# hsp-12.3, SHSP domain-containing protein in Caenorhabditis elegans

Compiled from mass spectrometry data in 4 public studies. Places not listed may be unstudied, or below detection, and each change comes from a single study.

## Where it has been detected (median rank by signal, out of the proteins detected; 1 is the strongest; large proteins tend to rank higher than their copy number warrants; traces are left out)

dauer larva; no. 1700 of 3100 (1 study)
whole organism; no. 2500 of 4200 (2 studies, 1700 to 3300)

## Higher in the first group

day 15 vs day 1 of adulthood, wild type — whole adult C. elegans worms — 2.8x (n=4)
daf-2(e1370) vs wild type, both at day 15 of adulthood — whole adult C. elegans worms — 3.3x (n=4)
metformin (100 mM) vs untreated, in wild-type worms — whole wild-type Caenorhabditis elegans worms grown on E. coli — 2x (n=3)

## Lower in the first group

L3 larvae (exiting dauer) vs dauer larvae — whole daf-2(e1370) mutant Caenorhabditis elegans larvae — quantified only in dauer (n=3)
200 µg/mL silica nanoparticles vs water mock control — whole 4-day-old adult Caenorhabditis elegans EG1285 unc-47p::GFP GABAergic reporter worms — 3.4x (n=6)